PC 16:0_18:3

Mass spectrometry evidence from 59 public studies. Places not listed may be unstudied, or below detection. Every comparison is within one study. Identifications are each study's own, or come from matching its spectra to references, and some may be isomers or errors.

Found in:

- blood plasma (Homo sapiens)  8 studies
- liver (Mus musculus)  6 studies
- blood plasma (Mus musculus)  6 studies
- blood serum (Homo sapiens)  2 studies
- bone marrow-derived macrophages (Mus musculus)  2 studies
- basal ganglia (Mus musculus)  2 studies
- cerebellum (Mus musculus)  2 studies
- cerebral cortex (Mus musculus)  2 studies
- hippocampus (Mus musculus)  2 studies
- hypothalamus (Mus musculus)  2 studies
- medulla (Mus musculus)  2 studies
- midbrain (Mus musculus)  2 studies
- olfactory bulb (Mus musculus)  2 studies
- pons (Mus musculus)  2 studies
- thalamus (Mus musculus)  2 studies
- right ventricle (Ovis aries)  2 studies
- blood plasma (Rattus norvegicus)  2 studies
- bulb (Allium sativum)  1 study
- aerial parts (Arabidopsis thaliana)  1 study
- shoot (Arabidopsis thaliana)  1 study
- 1771 cells (Canis lupus familiaris)  1 study
- 17CM98 cells (Canis lupus familiaris)  1 study
- Abram cells (Canis lupus familiaris)  1 study
- Angus cells (Canis lupus familiaris)  1 study
- Bliley cells (Canis lupus familiaris)  1 study
- C2 cells (Canis lupus familiaris)  1 study
- CML10C2 cells (Canis lupus familiaris)  1 study
- CML6M cells (Canis lupus familiaris)  1 study
- CMT12 cells (Canis lupus familiaris)  1 study
- CMT27 cells (Canis lupus familiaris)  1 study
- CTAC cells (Canis lupus familiaris)  1 study
- Cindy-HSA cells (Canis lupus familiaris)  1 study
- D17 cells (Canis lupus familiaris)  1 study
- DH82 cells (Canis lupus familiaris)  1 study
- Den-HSA cells (Canis lupus familiaris)  1 study
- Gracie cells (Canis lupus familiaris)  1 study
- HMPOS cells (Canis lupus familiaris)  1 study
- Jones cells (Canis lupus familiaris)  1 study
- Kinsey cells (Canis lupus familiaris)  1 study
- McKinley cells (Canis lupus familiaris)  1 study
- Moresco cells (Canis lupus familiaris)  1 study
- Nike cells (Canis lupus familiaris)  1 study
- OS24 cells (Canis lupus familiaris)  1 study
- OSA8 cells (Canis lupus familiaris)  1 study
- PARKS cells (Canis lupus familiaris)  1 study
- SB cells (Canis lupus familiaris)  1 study
- STSA-1 cells (Canis lupus familiaris)  1 study
- Tyler1 cells (Canis lupus familiaris)  1 study
- Tyler2 cells (Canis lupus familiaris)  1 study
- Yamane cells (Canis lupus familiaris)  1 study
- skeletal muscle (Danio rerio)  1 study
- fruit (Fragaria x ananassa)  1 study
- dried blood spots (Homo sapiens)  1 study
- tongue (Homo sapiens)  1 study
- subcutaneous adipose tissue (Homo sapiens)  1 study
- visceral adipose tissue (Homo sapiens)  1 study
- jejunum lumen (Homo sapiens)  1 study
- superior frontal grey matter (Homo sapiens)  1 study
- superior frontal white matter (Homo sapiens)  1 study
- superior parietal grey matter (Homo sapiens)  1 study
- superior parietal white matter (Homo sapiens)  1 study
- umbilical cord blood plasma (Homo sapiens)  1 study
- HT-29 spheroids (Homo sapiens)  1 study
- aortic valve (Homo sapiens)  1 study
- U2OS cells (Homo sapiens)  1 study
- MCF-7 cells (Homo sapiens)  1 study
- T-47D cells (Homo sapiens)  1 study
- A549 cells (Homo sapiens)  1 study
- MIA PaCa-2 cells (Homo sapiens)  1 study
- Hep3B cells (Homo sapiens)  1 study
- RCC4 cells (Homo sapiens)  1 study
- HT-1080 cells (Homo sapiens)  1 study
- leaf (Lactuca sativa)  1 study
- liver (Macaca fascicularis)  1 study
- blood serum (Macaca fascicularis)  1 study
- hepatic portal vein serum (Macaca fascicularis)  1 study
- fruit (Malus domestica)  1 study
- adrenal gland (Mus musculus)  1 study
- kidney (Mus musculus)  1 study
- skeletal muscle (Mus musculus)  1 study
- small intestine (Mus musculus)  1 study
- testis (Mus musculus)  1 study
- cecal contents (Mus musculus)  1 study
- cecal contents (Mus musculus with Clostridioides difficile)  1 study
- heart (Mus musculus)  1 study
- feces (Mus musculus)  1 study
- blood serum (Mus musculus)  1 study
- heart ventricle (Mus musculus)  1 study
- brain (Mus musculus)  1 study
- cultured cells (Mycoplasma mycoides)  1 study
- spleen (Myotis lucifugus)  1 study
- spleen (Myotis lucifugus with Pseudogymnoascus destructans)  1 study
- white adipose tissue (Myotis lucifugus)  1 study
- leaf (Ocimum basilicum)  1 study
- aerial parts (Oryza sativa)  1 study
- blood serum (Rattus norvegicus)  1 study
- gastrocnemius muscle (Rattus norvegicus)  1 study
- lung (Rattus norvegicus)  1 study
- liver (Rattus norvegicus)  1 study
- aerial parts (Solanum melongena)  1 study
- optic tectum (Xenopus laevis)  1 study

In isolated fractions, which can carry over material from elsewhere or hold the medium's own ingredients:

- endothelial cells, extracellular vesicles (Mus musculus)  1 study
- blood plasma, lipoprotein fractions (Mus musculus)  1 study
- kidney cortex, mitochondria (Rattus norvegicus)  1 study

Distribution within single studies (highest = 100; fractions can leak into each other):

- Mus musculus: olfactory bulb 100, cerebral cortex 71, cerebellum 66, thalamus 66, down to pons 39

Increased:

- blood plasma of adult male F344 rats; 8 weeks of endurance training vs sedentary control: 1.5x (n=5)
- blood plasma of male C57BL/6 mice; high-fat diet for 10 weeks vs chow diet, both in adult mice: 2x (n=10)
- plasma of female mice with experimental autoimmune encephalomyelitis; lauric acid-rich diet vs normal chow, both with vehicle: 1.8x (n=9)
- serum of adult male C57BL/6 mice; deoxycholic acid in drinking water vs plain water, both on chow diet: 1.5x (n=11)
- bone marrow-derived macrophages from male C57BL/6J mice; acetylated LDL preload vs untreated: 2.5x (n=4)
- bone marrow-derived macrophages from male C57BL/6J mice; TLR2 ligand (48 h) vs untreated: 2.5x (n=4)
- bone marrow-derived macrophages from male C57BL/6J mice; TLR4 ligand (48 h) vs untreated: 1.9x (n=4)
- bone marrow-derived macrophages from male C57BL/6J mice; TLR7 ligand (48 h) vs untreated: 2.4x (n=4); this study has 4 more such comparisons
- bone marrow-derived macrophages differentiated in culture from C57BL/6J mice; TLR7 ligand (24 h) vs untreated: 1.8x (n=4)
- bone marrow-derived macrophages differentiated in culture from C57BL/6J mice; TLR2 ligand (48 h) vs untreated: 2.2x (n=4)
- bone marrow-derived macrophages differentiated in culture from C57BL/6J mice; TLR4 ligand (48 h) vs untreated: 1.8x (n=4)
- bone marrow-derived macrophages differentiated in culture from C57BL/6J mice; TLR7 ligand (48 h) vs untreated: 3x (n=4)
- bone marrow-derived macrophages differentiated in culture from C57BL/6J mice; TLR9 ligand (48 h) vs untreated: 2x (n=4)
- bone marrow-derived macrophages from C57BL/6J mice; TLR2 ligand (48 h) vs untreated, wild type: 1.7x (n=4)
- bone marrow-derived macrophages from C57BL/6J mice; TLR4 ligand (48 h) vs untreated, wild type: 1.9x (n=4)
- bone marrow-derived macrophages from C57BL/6J mice; TLR3 ligand (48 h) vs untreated, TRIF knockout: 2.2x (n=4)
- bone marrow-derived macrophages from C57BL/6J mice; TLR4 ligand (48 h) vs untreated: 1.8x (n=4)
- bone marrow-derived macrophages from C57BL/6J mice; TLR7 ligand (48 h) vs untreated: 1.6x (n=4)
- bone marrow-derived macrophages from C57BL/6J mice; TLR4 ligand (48 h) vs untreated, in MyD88 knockout: 2.3x (n=4)
- bone marrow-derived macrophages from C57BL/6J mice, wild-type; interferon-beta vs untreated: 1.6x (n=4)
- bone marrow-derived macrophages from C57BL/6J mice, wild-type; TLR4 ligand vs untreated: 2.2x (n=4)
- bone marrow-derived macrophages from C57BL/6J mice, wild-type; TLR4 ligand plus interferon-gamma vs untreated: 2.6x (n=4)
- bone marrow-derived macrophages from C57BL/6J mice, IFNAR knockout; interferon-gamma vs untreated, in IFNAR knockout cells: 1.6x (n=4)
- bone marrow-derived macrophages from C57BL/6J mice, IFNAR knockout; TLR4 ligand plus interferon-gamma vs untreated, in IFNAR knockout cells: 2x (n=4)
- cecal content of cefoperazone-treated adult C57BL/6 mice; 30 h after C. difficile challenge vs before challenge: 2.3x (n=7)
- human HCT 116 colorectal cancer spheroids; cerulenin (IC50, 48 h) vs control: 2x (n=5)
- liver of adult male F344 rats; 8 weeks of endurance training vs sedentary control: 1.5x (n=5)
- human MCF-7 breast cancer cells; giredestrant (7 days) vs DMSO: 1.6x (n=4)
- human MCF-7 breast cancer cells; giredestrant (14 days) vs DMSO: 1.7x (n=4)
- human MCF-7 breast cancer cells; giredestrant plus palbociclib (7 days) vs DMSO: 1.5x (n=4)
- human T-47D breast cancer cells; giredestrant plus palbociclib (7 days) vs DMSO: 2.3x (n=4)

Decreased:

- adrenal gland of 8-10 week old male C57BL/6J mice; Fads2 knockout vs wild type: 3x (n=3)
- blood plasma of rats fed a high-fat diet vs blood plasma of rats fed a low-fat control diet; high-fat diet vs low-fat control diet, before meal: 2x (n=10)
- blood plasma of rats fed a high-fat diet vs blood plasma of rats fed a low-fat control diet; high-fat diet vs low-fat control diet, after meal: 1.6x (n=10)
- blood plasma of 26-week-old female mice; alkylglycerol diet vs standard chow, in dilated cardiomyopathy: 2.2x (n=7)
- blood plasma of 26-week-old female mice; alkylglycerol diet vs standard chow, in non-transgenic mice: 2.5x (n=11)
- blood plasma of 26-week-old male mice; alkylglycerol diet vs standard chow, in dilated cardiomyopathy: 2.3x (n=8)
- blood plasma of adult human donors; diabetic kidney disease vs healthy control: 1.6x (n=15)
- serum of adult male C57BL/6 mice; high-fat diet vs chow diet, both with plain water: 1.6x (n=11)
- bone marrow-derived macrophages from mice; LPS plus IFNγ vs untreated: 1.6x (n=4)
- human Hep3B cells expressing wild-type PNPLA3; oleic acid (24 h) vs basal medium, in wild-type PNPLA3 cells: 3.6x (n=12)
- human Hep3B cells expressing PNPLA3(I148M); oleic acid (24 h) vs basal medium, in PNPLA3(I148M) cells: 3.1x (n=12)
- liver of 8-10 week old male C57BL/6J mice; Fads2 knockout vs wild type: 5.4x (n=3)
- liver of adult male mice; chronic 10% CCl4 vs olive oil control: 2.1x (n=6)
- small intestine of 8-10 week old male C57BL/6J mice; Fads2 knockout vs wild type: 4x (n=3)
- testis of 8-10 week old male C57BL/6J mice; Fads2 knockout vs wild type: 2.6x (n=3)

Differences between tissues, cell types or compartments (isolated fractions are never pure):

- Homo sapiens; visceral vs subcutaneous adipose tissue, obese: 1.7x higher (n=6)